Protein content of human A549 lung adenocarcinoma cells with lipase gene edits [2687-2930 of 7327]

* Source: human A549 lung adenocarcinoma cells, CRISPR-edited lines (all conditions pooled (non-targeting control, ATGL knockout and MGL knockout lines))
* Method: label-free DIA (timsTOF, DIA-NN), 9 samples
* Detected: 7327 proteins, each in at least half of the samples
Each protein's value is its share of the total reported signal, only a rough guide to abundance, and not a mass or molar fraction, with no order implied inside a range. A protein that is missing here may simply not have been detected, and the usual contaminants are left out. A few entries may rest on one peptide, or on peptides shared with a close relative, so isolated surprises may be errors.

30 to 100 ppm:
{"symbol": "ADD2", "protein id": "P35612"}
{"symbol": "ADNP", "protein id": "Q9H2P0"}
{"symbol": "ADO", "protein id": "Q96SZ5"}
{"symbol": "AFG3L2", "protein id": "Q9Y4W6"}
{"symbol": "ANAPC7", "protein id": "Q9UJX3"}
{"symbol": "ARFGEF1", "protein id": "Q9Y6D6"}
{"symbol": "ARHGAP17", "protein id": "Q68EM7"}
{"symbol": "ARL2BP", "protein id": "Q9Y2Y0"}
{"symbol": "ARRB2", "protein id": "P32121"}
{"symbol": "ASH2L", "protein id": "Q9UBL3"}
{"symbol": "ATG4B", "protein id": "Q9Y4P1"}
{"symbol": "ATP5IF1", "protein id": "Q9UII2"}
{"symbol": "AVEN", "protein id": "Q9NQS1"}
{"symbol": "BAIAP2L1", "protein id": "Q9UHR4"}
{"symbol": "BCL2L13", "protein id": "Q9BXK5"}
{"symbol": "BCS1L", "protein id": "Q9Y276"}
{"symbol": "BID", "protein id": "P55957"}
{"symbol": "BIN1", "protein id": "O00499"}
{"symbol": "BRD3", "protein id": "Q15059"}
{"symbol": "BUD23", "protein id": "O43709"}
{"symbol": "CARHSP1", "protein id": "Q9Y2V2"}
{"symbol": "CASP3", "protein id": "P42574"}
{"symbol": "CAVIN3", "protein id": "Q969G5"}
{"symbol": "CCDC25", "protein id": "Q86WR0"}
{"symbol": "CCDC86", "protein id": "Q9H6F5"}
{"symbol": "CCDC93", "protein id": "Q567U6"}
{"symbol": "CCNB1", "protein id": "P14635"}
{"symbol": "CD320", "protein id": "Q9NPF0"}
{"symbol": "CD46", "protein id": "P15529"}
{"symbol": "CDH1", "protein id": "P12830"}
{"symbol": "CERS2", "protein id": "Q96G23"}
{"symbol": "CHERP", "protein id": "Q8IWX8"}
{"symbol": "CIT", "protein id": "O14578"}
{"symbol": "CKMT1A", "protein id": "P12532"}
{"symbol": "CLPTM1L", "protein id": "Q96KA5"}
{"symbol": "CLU", "protein id": "P10909"}
{"symbol": "CMC2", "protein id": "Q9NRP2"}
{"symbol": "CPOX", "protein id": "P36551"}
{"symbol": "CTSL", "protein id": "P07711"}
{"symbol": "CUL5", "protein id": "Q93034"}
{"symbol": "CYB5R1", "protein id": "Q9UHQ9"}
{"symbol": "DAGLB", "protein id": "Q8NCG7"}
{"symbol": "DCK", "protein id": "P27707"}
{"symbol": "DDI2", "protein id": "Q5TDH0"}
{"symbol": "DECR2", "protein id": "Q9NUI1"}
{"symbol": "DERL1", "protein id": "Q9BUN8"}
{"symbol": "DERL2", "protein id": "Q9GZP9"}
{"symbol": "DHX57", "protein id": "Q6P158"}
{"symbol": "DIMT1", "protein id": "Q9UNQ2"}
{"symbol": "DMAP1", "protein id": "Q9NPF5"}
{"symbol": "DNAJB12", "protein id": "Q9NXW2"}
{"symbol": "DOCK7", "protein id": "Q96N67"}
{"symbol": "DOCK9", "protein id": "Q9BZ29"}
{"symbol": "DPP9", "protein id": "Q86TI2"}
{"symbol": "EFL1", "protein id": "Q7Z2Z2"}
{"symbol": "EHBP1", "protein id": "Q8NDI1"}
{"symbol": "EIF2B3", "protein id": "Q9NR50"}
{"symbol": "EIF2B5", "protein id": "Q13144"}
{"symbol": "EIF2D", "protein id": "P41214"}
{"symbol": "ELP3", "protein id": "Q9H9T3"}
{"symbol": "ERG28", "protein id": "Q9UKR5"}
{"symbol": "ERGIC3", "protein id": "Q9Y282"}
{"symbol": "ESF1", "protein id": "Q9H501"}
{"symbol": "EXOSC9", "protein id": "Q06265"}
{"symbol": "FAF1", "protein id": "Q9UNN5"}
{"symbol": "FAHD2A", "protein id": "Q96GK7"}
{"symbol": "FKBP8", "protein id": "Q14318"}
{"symbol": "FLYWCH2", "protein id": "Q96CP2"}
{"symbol": "FNTB", "protein id": "P49356"}
{"symbol": "FTSJ1", "protein id": "Q9UET6"}
{"symbol": "GALE", "protein id": "Q14376"}
{"symbol": "GATB", "protein id": "O75879"}
{"symbol": "GLB1", "protein id": "P16278"}
{"symbol": "GMDS", "protein id": "O60547"}
{"symbol": "GNL3L", "protein id": "Q9NVN8"}
{"symbol": "GOLGA5", "protein id": "Q8TBA6"}
{"symbol": "GOLGB1", "protein id": "Q14789"}
{"symbol": "GOSR1", "protein id": "O95249"}
{"symbol": "GPHN", "protein id": "Q9NQX3"}
{"symbol": "GSDMD", "protein id": "P57764"}
{"symbol": "GSTM3", "protein id": "P21266"}
{"symbol": "GTF2B", "protein id": "Q00403"}
{"symbol": "GTF2F2", "protein id": "P13984"}
{"symbol": "GTPBP10", "protein id": "A4D1E9"}
{"symbol": "HAS1", "protein id": "Q92839"}
{"symbol": "HBS1L", "protein id": "Q9Y450"}
{"symbol": "HDAC6", "protein id": "Q9UBN7"}
{"symbol": "HELLS", "protein id": "Q9NRZ9"}
{"symbol": "HLA-A", "protein id": "P04439"}
{"symbol": "HMOX2", "protein id": "P30519"}
{"symbol": "HPF1", "protein id": "Q9NWY4"}
{"symbol": "IBA57", "protein id": "Q5T440"}
{"symbol": "IDH3G", "protein id": "P51553"}
{"symbol": "IFT140", "protein id": "Q96RY7"}
{"symbol": "IGFBP3", "protein id": "P17936"}
{"symbol": "IMPA2", "protein id": "O14732"}
{"symbol": "INTS9", "protein id": "Q9NV88"}
{"symbol": "IQGAP3", "protein id": "Q86VI3"}
{"symbol": "KDM1A", "protein id": "O60341"}
{"symbol": "KIF22", "protein id": "Q14807"}
{"symbol": "KIFC3", "protein id": "Q9BVG8"}
{"symbol": "KNSTRN", "protein id": "Q9Y448"}
{"symbol": "LAMA5", "protein id": "O15230"}
{"symbol": "LCLAT1", "protein id": "Q6UWP7"}
{"symbol": "LPCAT1", "protein id": "Q8NF37"}
{"symbol": "LUC7L", "protein id": "Q9NQ29"}
{"symbol": "LYPLAL1", "protein id": "Q5VWZ2"}
{"symbol": "M6PR", "protein id": "P20645"}
{"symbol": "MALT1", "protein id": "Q9UDY8"}
{"symbol": "MAP2K2", "protein id": "P36507"}
{"symbol": "MDC1", "protein id": "Q14676"}
{"symbol": "MDP1", "protein id": "Q86V88"}
{"symbol": "MEAF6", "protein id": "Q9HAF1"}
{"symbol": "MEPCE", "protein id": "Q7L2J0"}
{"symbol": "METTL3", "protein id": "Q86U44"}
{"symbol": "MGST3", "protein id": "O14880"}
{"symbol": "MICAL2", "protein id": "O94851"}
{"symbol": "MIX23", "protein id": "Q4VC31"}
{"symbol": "MON2", "protein id": "Q7Z3U7"}
{"symbol": "MRI1", "protein id": "Q9BV20"}
{"symbol": "MRPL13", "protein id": "Q9BYD1"}
{"symbol": "MRPS18B", "protein id": "Q9Y676"}
{"symbol": "MSTO1", "protein id": "Q9BUK6"}
{"symbol": "MYO15B", "protein id": "Q96JP2"}
{"symbol": "NDRG1", "protein id": "Q92597"}
{"symbol": "NDUFA12", "protein id": "Q9UI09"}
{"symbol": "NDUFB5", "protein id": "O43674"}
{"symbol": "NDUFC2", "protein id": "O95298"}
{"symbol": "NDUFS5", "protein id": "O43920"}
{"symbol": "NECAP1", "protein id": "Q8NC96"}
{"symbol": "NEDD4L", "protein id": "Q96PU5"}
{"symbol": "NELFE", "protein id": "P18615"}
{"symbol": "NFIC", "protein id": "P08651"}
{"symbol": "NIP7", "protein id": "Q9Y221"}
{"symbol": "NOL7", "protein id": "Q9UMY1"}
{"symbol": "NOL9", "protein id": "Q5SY16"}
{"symbol": "NOP16", "protein id": "Q9Y3C1"}
{"symbol": "NT5C3A", "protein id": "Q9H0P0"}
{"symbol": "NUP37", "protein id": "Q8NFH4"}
{"symbol": "NUP62", "protein id": "P37198"}
{"symbol": "NUSAP1", "protein id": "Q9BXS6"}
{"symbol": "OCIAD2", "protein id": "Q56VL3"}
{"symbol": "OPA1", "protein id": "O60313"}
{"symbol": "OSBPL8", "protein id": "Q9BZF1"}
{"symbol": "PDS5B", "protein id": "Q9NTI5"}
{"symbol": "PELO", "protein id": "Q9BRX2"}
{"symbol": "PHPT1", "protein id": "Q9NRX4"}
{"symbol": "PIGS", "protein id": "Q96S52"}
{"symbol": "PLPP2", "protein id": "O43688"}
{"symbol": "PNKP", "protein id": "Q96T60"}
{"symbol": "PNPLA6", "protein id": "Q8IY17"}
{"symbol": "POFUT1", "protein id": "Q9H488"}
{"symbol": "POGZ", "protein id": "Q7Z3K3"}
{"symbol": "POLR1G", "protein id": "O15446"}
{"symbol": "POLR2C", "protein id": "P19387"}
{"symbol": "POP1", "protein id": "Q99575"}
{"symbol": "POP7", "protein id": "O75817"}
{"symbol": "PPFIA1", "protein id": "Q13136"}
{"symbol": "PPFIBP1", "protein id": "Q86W92"}
{"symbol": "PPP4R3B", "protein id": "Q5MIZ7"}
{"symbol": "PPP6R2", "protein id": "O75170"}
{"symbol": "PRIM2", "protein id": "P49643"}
{"symbol": "PRPF38A", "protein id": "Q8NAV1"}
{"symbol": "PSMB8", "protein id": "P28062"}
{"symbol": "PTPN23", "protein id": "Q9H3S7"}
{"symbol": "PTPN9", "protein id": "P43378"}
{"symbol": "PTPRF", "protein id": "P10586"}
{"symbol": "PTPRJ", "protein id": "Q12913"}
{"symbol": "PUM1", "protein id": "Q14671"}
{"symbol": "PURA", "protein id": "Q00577"}
{"symbol": "RAB1B", "protein id": "Q9H0U4"}
{"symbol": "RALA", "protein id": "P11233"}
{"symbol": "RBM26", "protein id": "Q5T8P6"}
{"symbol": "RBM7", "protein id": "Q9Y580"}
{"symbol": "RBMS1", "protein id": "P29558"}
{"symbol": "RCN2", "protein id": "Q14257"}
{"symbol": "RGPD3/RGPD4", "protein id": "A6NKT7"}
{"symbol": "RIPK2", "protein id": "O43353"}
{"symbol": "RNF113A", "protein id": "O15541"}
{"symbol": "RNF20", "protein id": "Q5VTR2"}
{"symbol": "RNMT", "protein id": "O43148"}
{"symbol": "RPE", "protein id": "Q96AT9"}
{"symbol": "RPF2", "protein id": "Q9H7B2"}
{"symbol": "RTN4RL2", "protein id": "Q86UN3"}
{"symbol": "S100A16", "protein id": "Q96FQ6"}
{"symbol": "SACM1L", "protein id": "Q9NTJ5"}
{"symbol": "SAR1B", "protein id": "Q9Y6B6"}
{"symbol": "SCAF4", "protein id": "O95104"}
{"symbol": "SCYL2", "protein id": "Q6P3W7"}
{"symbol": "SDSL", "protein id": "Q96GA7"}
{"symbol": "SEC24A", "protein id": "O95486"}
{"symbol": "SEPTIN6", "protein id": "Q14141"}
{"symbol": "SETD3", "protein id": "Q86TU7"}
{"symbol": "SFT2D2", "protein id": "O95562"}
{"symbol": "SKIC3", "protein id": "Q6PGP7"}
{"symbol": "SLC52A2", "protein id": "Q9HAB3"}
{"symbol": "SLC7A11", "protein id": "Q9UPY5"}
{"symbol": "SMAP1", "protein id": "Q8IYB5"}
{"symbol": "SMARCC1", "protein id": "Q92922"}
{"symbol": "SMC6", "protein id": "Q96SB8"}
{"symbol": "SMCHD1", "protein id": "A6NHR9"}
{"symbol": "SNX9", "protein id": "Q9Y5X1"}
{"symbol": "SPTLC2", "protein id": "O15270"}
{"symbol": "SRA1", "protein id": "Q9HD15"}
{"symbol": "STK26", "protein id": "Q9P289"}
{"symbol": "STK39", "protein id": "Q9UEW8"}
{"symbol": "STRA6", "protein id": "Q9BX79"}
{"symbol": "STRN3", "protein id": "Q13033"}
{"symbol": "STX17", "protein id": "P56962"}
{"symbol": "STX4", "protein id": "Q12846"}
{"symbol": "SUN2", "protein id": "Q9UH99"}
{"symbol": "SUPV3L1", "protein id": "Q8IYB8"}
{"symbol": "SYNJ2BP", "protein id": "P57105"}
{"symbol": "TBC1D5", "protein id": "Q92609"}
{"symbol": "TBC1D9B", "protein id": "Q66K14"}
{"symbol": "TCEAL4", "protein id": "Q96EI5"}
{"symbol": "THBS1", "protein id": "P07996"}
{"symbol": "THEM4", "protein id": "Q5T1C6"}
{"symbol": "THOC6", "protein id": "Q86W42"}
{"symbol": "TLE1", "protein id": "Q04724"}
{"symbol": "TM9SF1", "protein id": "O15321"}
{"symbol": "TMED7", "protein id": "Q9Y3B3"}
{"symbol": "TMEM179B", "protein id": "Q7Z7N9"}
{"symbol": "TMT1B", "protein id": "Q6UX53"}
{"symbol": "TOE1", "protein id": "Q96GM8"}
{"symbol": "TPX2", "protein id": "Q9ULW0"}
{"symbol": "TRA2A", "protein id": "Q13595"}
{"symbol": "TRIP10", "protein id": "Q15642"}
{"symbol": "TSNAX", "protein id": "Q99598"}
{"symbol": "TTI1", "protein id": "O43156"}
{"symbol": "UBE2H", "protein id": "P62256"}
{"symbol": "UBR7", "protein id": "Q8N806"}
{"symbol": "UNG", "protein id": "P13051"}
{"symbol": "UQCC3", "protein id": "Q6UW78"}
{"symbol": "USP16", "protein id": "Q9Y5T5"}
{"symbol": "USP47", "protein id": "Q96K76"}
{"symbol": "USP8", "protein id": "P40818"}
{"symbol": "VKORC1L1", "protein id": "Q8N0U8"}
{"symbol": "VPS33B", "protein id": "Q9H267"}
{"symbol": "VPS36", "protein id": "Q86VN1"}
{"symbol": "WRAP53", "protein id": "Q9BUR4"}
{"symbol": "XPOT", "protein id": "O43592"}
{"symbol": "ZNF579", "protein id": "Q8NAF0"}
{"symbol": "ZNHIT2", "protein id": "Q9UHR6"}